ZMO1718 (Uncharacterized protein) in Zymomonas mobilis

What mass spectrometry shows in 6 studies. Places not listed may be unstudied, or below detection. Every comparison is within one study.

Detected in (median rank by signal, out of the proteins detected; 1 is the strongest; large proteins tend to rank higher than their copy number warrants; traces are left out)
* cultured cells	#450 of 1500 (6 studies, 390 to 800)

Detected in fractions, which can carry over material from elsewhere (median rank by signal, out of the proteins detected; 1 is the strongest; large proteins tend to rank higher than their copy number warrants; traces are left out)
* cultured cells, culture medium	#170 of 1200 (1 study)

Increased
* sucrose-adapted growth vs glucose growth, in cell pellets of Zymomonas mobilis ZM4 expressing Caulobacter crescentus glycosyl hydrolase GH3: 1.6-fold (n=3)

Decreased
* sucrose-adapted growth vs glucose growth, in extracellular fraction (culture supernatant) of Zymomonas mobilis ZM4 expressing Caulobacter crescentus glycosyl hydrolase GH3: 2.2-fold (n=3)
* aerobic vs anaerobic growth, rich medium, stationary phase, in Zymomonas mobilis ZM4 cells grown in rich medium with glucose: 1.8-fold (n=3)
* 100% hydrolysate vs minimal medium, in Zymomonas mobilis ZM4 cultures grown anaerobically: 1.7-fold (n=3)
* 0.15 M isobutanol vs untreated minimal medium, in Zymomonas mobilis ZM4 cultures grown anaerobically: 1.7-fold (n=4)